PC 30:0

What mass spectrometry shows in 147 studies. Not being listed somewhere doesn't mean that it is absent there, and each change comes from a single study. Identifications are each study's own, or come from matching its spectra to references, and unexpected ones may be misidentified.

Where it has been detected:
- blood plasma (Homo sapiens); 19 studies
- blood serum (Homo sapiens); 11 studies
- liver (Mus musculus); 10 studies
- blood plasma (Mus musculus); 7 studies
- blood serum (Mus musculus); 6 studies
- feces (Homo sapiens); 4 studies
- blood plasma (Rattus norvegicus); 4 studies
- brain (Mus musculus); 3 studies
- kidney (Mus musculus); 3 studies
- skeletal muscle (Mus musculus); 3 studies
- cecal contents (Mus musculus); 3 studies
- retina (Mus musculus); 3 studies
- sciatic nerve (Mus musculus); 3 studies
- blood serum (Rattus norvegicus); 3 studies
- head (Drosophila melanogaster); 2 studies
- subcutaneous adipose tissue (Homo sapiens); 2 studies
- urine (Homo sapiens); 2 studies
- white adipose tissue (Homo sapiens); 2 studies
- Huh-7 Lok cells (Homo sapiens); 2 studies
- vitreous humor (Homo sapiens); 2 studies
- cerebrospinal fluid (Homo sapiens); 2 studies
- liver (Homo sapiens); 2 studies
- peritoneal macrophages (Mus musculus); 2 studies
- bone marrow-derived macrophages (Mus musculus); 2 studies
- cerebral cortex (Mus musculus); 2 studies
- lung airways (Mus musculus); 2 studies
- heart (Mus musculus); 2 studies
- colon (Rattus norvegicus); 2 studies
- eggs (Aedes albopictus); 1 study
- bulb (Allium sativum); 1 study
- blood plasma (Bos taurus); 1 study
- follicular fluid (Bos taurus); 1 study
- blood serum (Bos taurus); 1 study
- duodenum (Canis lupus familiaris); 1 study
- ileum (Canis lupus familiaris); 1 study
- skeletal muscle (Danio rerio); 1 study
- fruit (Fragaria x ananassa); 1 study
- whole body (Haemonchus contortus); 1 study
- HEK293 cells (Homo sapiens); 1 study
- MDA-MB-468 cells (Homo sapiens); 1 study
- visceral adipose tissue (Homo sapiens); 1 study
- SKOV3IP1 cells (Homo sapiens); 1 study
- bronchoalveolar lavage fluid (Homo sapiens); 1 study
- Huh7 cells (Homo sapiens); 1 study
- GSC 8-11 cells (Homo sapiens); 1 study
- pancreatic cyst fluid (Homo sapiens); 1 study
- skeletal muscle (Homo sapiens); 1 study
- muscle (Homo sapiens); 1 study
- K562 cells (Homo sapiens); 1 study
- iPSC-derived cardiomyocytes (Homo sapiens); 1 study
- BT-549 cells (Homo sapiens); 1 study
- CD4+ T cells (Homo sapiens); 1 study
- breast milk (Homo sapiens); 1 study
- melanoma xenograft tumor (Homo sapiens with Mus musculus); 1 study
- esophagus (Homo sapiens); 1 study
- 22Rv1 cells (Homo sapiens); 1 study
- induced pluripotent stem cells (Homo sapiens); 1 study
- pluripotent stem cells (Homo sapiens); 1 study
- definitive endoderm (Homo sapiens); 1 study
- anterior foregut endoderm (Homo sapiens); 1 study
- lung progenitor cells (Homo sapiens); 1 study
- hepatocytes (Homo sapiens); 1 study
- HCT116 cells (Homo sapiens); 1 study
- umbilical cord blood plasma (Homo sapiens); 1 study
- cord blood plasma (Homo sapiens); 1 study
- brain organoids (Homo sapiens); 1 study
- HepG2 cells (Homo sapiens); 1 study
- prostate cell lines (Homo sapiens); 1 study
- adipose stem cells (Homo sapiens); 1 study
- stool (Homo sapiens); 1 study
- HEK293T cells (Homo sapiens); 1 study
- superior frontal grey matter (Homo sapiens); 1 study
- superior frontal white matter (Homo sapiens); 1 study
- superior parietal grey matter (Homo sapiens); 1 study
- superior parietal white matter (Homo sapiens); 1 study
- thyroid (Homo sapiens); 1 study
- A375 cells (Homo sapiens); 1 study
- U2OS cells (Homo sapiens); 1 study
- MIA PaCa-2 cells (Homo sapiens); 1 study
- frontal cortex (Homo sapiens); 1 study
- blood (Homo sapiens); 1 study
- foreskin fibroblasts (Homo sapiens with human cytomegalovirus); 1 study
- foreskin fibroblasts (Homo sapiens); 1 study
- foreskin fibroblasts (Homo sapiens with Human betaherpesvirus 5); 1 study
- umbilical vein endothelial cells (Homo sapiens); 1 study
- ARPE-19 cells (Homo sapiens); 1 study
- MRC-5 cells (Homo sapiens); 1 study
- MRC-9 cells (Homo sapiens); 1 study
- foreskin fibroblasts (Human betaherpesvirus 5); 1 study
- umbilical vein endothelial cells (Human betaherpesvirus 5); 1 study
- ARPE-19 cells (Human betaherpesvirus 5); 1 study
- MRC-5 cells (Human betaherpesvirus 5); 1 study
- MRC-9 cells (Human betaherpesvirus 5); 1 study
- juvenile whole animal (Metacarcinus magister); 1 study
- whole animal (Metacarcinus magister); 1 study
- adrenal gland (Mus musculus); 1 study
- brown adipose tissue (Mus musculus); 1 study
- ear skin (Mus musculus); 1 study
- eye (Mus musculus); 1 study
- small intestine (Mus musculus); 1 study
- testis (Mus musculus); 1 study
- white adipose tissue (Mus musculus); 1 study
- embryonic fibroblasts (Mus musculus); 1 study
- embryonic stem cells (Mus musculus); 1 study
- induced pluripotent stem cells (Mus musculus); 1 study
- gastric antrum (Mus musculus); 1 study
- gastric corpus (Mus musculus); 1 study
- dorsal root ganglion (Mus musculus); 1 study
- epididymal adipose tissue (Mus musculus); 1 study
- cecum (Mus musculus); 1 study
- cecum (Mus musculus with Bacteroides thetaiotaomicron); 1 study
- entorhinal cortex (Mus musculus); 1 study
- primary visual cortex (Mus musculus); 1 study
- cortical neurons (Mus musculus); 1 study
- CH12 cells (Mus musculus); 1 study
- C2C12 cells (Mus musculus); 1 study
- blood serum (Mus musculus with Toxoplasma gondii); 1 study
- spinal cord (Mus musculus); 1 study
- lung (Mus musculus); 1 study
- pancreatic tumor cancer cells (Mus musculus); 1 study
- embryonic cerebral cortex (Mus musculus); 1 study
- feces (Mus musculus); 1 study
- CD4+ T cells (Mus musculus); 1 study
- portal vein plasma (Mus musculus); 1 study
- CD8+ T cells (Mus musculus); 1 study
- leaf (Ocimum basilicum); 1 study
- blood serum (Oncorhynchus mykiss); 1 study
- supraspinatus muscle (Rattus norvegicus); 1 study
- distal colon (Rattus norvegicus); 1 study
- intestinal neoplasm (Rattus norvegicus); 1 study
- hippocampus (Rattus norvegicus); 1 study
- cortex (Rattus norvegicus); 1 study
- hypothalamus (Rattus norvegicus); 1 study
- gastrocnemius muscle (Rattus norvegicus); 1 study
- skeletal muscle (vastus lateralis) (Rattus norvegicus); 1 study
- heart (Rattus norvegicus); 1 study
- kidney (Rattus norvegicus); 1 study
- adrenal gland (Rattus norvegicus); 1 study
- spleen (Rattus norvegicus); 1 study
- ovary (Rattus norvegicus); 1 study
- lung (Rattus norvegicus); 1 study
- small intestine (Rattus norvegicus); 1 study
- liver (Rattus norvegicus); 1 study
- brown adipose tissue (Rattus norvegicus); 1 study
- white adipose tissue (Rattus norvegicus); 1 study
- vena cava (Rattus norvegicus); 1 study
- fruit (Solanum lycopersicum); 1 study
- cultured cells (Trypanosoma brucei brucei); 1 study
- feces (microbial community with Homo sapiens); 1 study

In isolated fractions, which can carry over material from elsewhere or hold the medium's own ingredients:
- culture medium (Cricetulus griseus); 1 study
- endometrial mesenchymal stem cells, culture medium (Homo sapiens); 1 study
- blood plasma, HDL (Homo sapiens); 1 study
- frontal cortex, extracellular vesicles (Homo sapiens); 1 study
- gastric antrum, isolated glands (Mus musculus); 1 study
- gastric corpus, isolated glands (Mus musculus); 1 study
- skeletal muscle, mitochondria (Mus musculus); 1 study
- gastrocnemius muscle, mitochondria (Rattus norvegicus); 1 study

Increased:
- blood plasma of healthy adult volunteers | enteral nutrition diet vs omnivore diet, day 5 | 2.4x (n=9)
- blood plasma of male Wistar rats | diet-induced obesity vs lean | 7.1x (n=4)
- plasma of mice bearing WM3000 human melanoma xenografts | long-chain triglyceride ketogenic diet vs control diet | 1.9x (n=12)
- plasma of mice bearing WM3000 human melanoma xenografts | LCT-MCT ketogenic diet vs control diet | 2.1x (n=12)
- plasma of mice bearing WM3311 human melanoma xenografts | long-chain triglyceride ketogenic diet vs control diet | 1.8x (n=10)
- plasma of mice bearing WM3311 human melanoma xenografts | LCT-MCT ketogenic diet vs control diet | 2x (n=10)
- plasma of mice bearing WM47 human melanoma xenografts | LCT-MCT ketogenic diet vs control diet | 1.7x (n=7)
- plasma of female mice with experimental autoimmune encephalomyelitis | lauric acid-rich diet vs normal chow, both with vehicle | 14x (n=9)
- blood plasma of B16F10 melanoma-bearing C57BL/6 mice | low vs high oleic acid diet, both with vehicle | 2.1x (n=6)
- serum of adult male C57BL/6 mice | deoxycholic acid in drinking water vs plain water, both on chow diet | 1.7x (n=11)
- blood serum of male Wistar rats | diet-induced obesity vs lean | 6x (n=5)
- serum of adult male C57BL/6 mice | Toxoplasma gondii infection (7 weeks) vs uninfected | 1.6x (n=8)
- cecal contents of C57BL/6J mice | high-fat diet (placebo water) vs chow diet | 2.4x (n=3)
- stool of healthy adult volunteers | exclusive enteral nutrition diet vs omnivore diet | 4.1x (n=10)
- left ventricle heart tissue of mice | infarct region 24 h after ischemia/reperfusion vs sham control | 2.3x (n=6)
- left ventricle heart tissue of mice | infarct region 3 days after ischemia/reperfusion vs sham control | 3.1x (n=6)
- left ventricle heart tissue of mice | infarct region 7 days after ischemia/reperfusion vs sham control | 1.9x (n=6)
- left ventricle heart tissue of mice | border region 24 h after ischemia/reperfusion vs sham control | 1.9x (n=6)
- left ventricle heart tissue of mice | border region 3 days after ischemia/reperfusion vs sham control | 2.9x (n=6)
- white adipose tissue of adult male F344 rats | 8 weeks of endurance training vs sedentary control | 1.6x (n=5)

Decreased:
- plasma of obese postmenopausal breast cancer survivors on the Ornish diet weight-loss program | 1 month vs baseline on the Ornish diet | 1.6x (n=10)
- blood plasma of mice | db/db diabetic vs db/m control | 2.3x (n=5)
- human blood plasma | pancreatic cancer vs healthy | 1.5x (n=104)
- breast milk of lactating women | 3 months after delivery vs at delivery | 3.8x (n=44)
- activated splenic naive CD8+ T cells from male C57BL/6J mice, cultured with anti-CD3, anti-CD28 and IL-2 for 24 h | G6pd knockout vs G6pd control | 2.6x (n=3)
- activated splenic CD8+ T cells from mice, cultured 24 h with anti-CD3, anti-CD28 and IL-2 | Pgd knockout vs Pgd flox/flox control | 2.7x (n=3)
- cecal contents of male 129S1 mice fed a high-fat diet vs cecal contents of male C57BL/6J mice fed a high-fat diet | 129S1 vs C57BL/6J | 3.1x (n=6)
- cecal contents of male 129S6 mice fed a high-fat diet vs cecal contents of male C57BL/6J mice fed a high-fat diet | 129S6 vs C57BL/6J | 1.8x (n=6)
- stool of healthy adult volunteers | vegan diet vs omnivore diet | 3.1x (n=8)
- feces of infants and young children | age 2 months vs birth | 3.9x (n=40)
- feces of infants and young children | age 6 months vs birth | 7.3x (n=40)
- feces of infants and young children | age 24 months vs birth | 14x (n=40)
- feces of adult male C57BL/6 mice | Altered Schaedler flora colonization vs germ-free | 3.1x (n=6)
- feces of adult male C57BL/6 mice | specific pathogen free microbiota vs germ-free | 6.4x (n=6)
- cultured primary human hepatocytes | fatty acid-enriched medium vs untreated | 3x (n=4)
- human K562 cells | 1000 nM methotrexate (24 h) vs vehicle | 2.1x (n=10)
- liver of adult male C57BL/6JRcc mice | high-fat diet vs control diet after lactation, control diet from mother and during lactation | 1.8x (n=3)
- human U2OS osteosarcoma cells expressing Dmr-PERK | dimerizer (24 h) vs untreated | 2x (n=3)

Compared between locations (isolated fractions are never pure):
- Mus musculus | bone marrow-derived macrophages vs resident peritoneal macrophages | 2.5x higher (n=6)
- left ventricle heart tissue of mice | infarct vs remote region 3 days after ischemia/reperfusion | 2x higher (n=6)
- left ventricle heart tissue of mice | infarct vs remote region 7 days after ischemia/reperfusion | 2x higher (n=6)